Title: Aminotran_1_2 domain-containing protein (LOC100776446), Glycine max

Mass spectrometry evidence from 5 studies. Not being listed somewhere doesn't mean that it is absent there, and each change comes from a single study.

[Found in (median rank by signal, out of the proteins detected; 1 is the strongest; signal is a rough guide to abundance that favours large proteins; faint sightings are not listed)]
• root: rank 460 of 5500 (1 study)
• radicle: rank 680 of 3100 (1 study)
• alternative protein food: rank 1400 of 4300 (1 study)
• leaf: rank 2200 of 4500 (2 studies, 640 to 3800)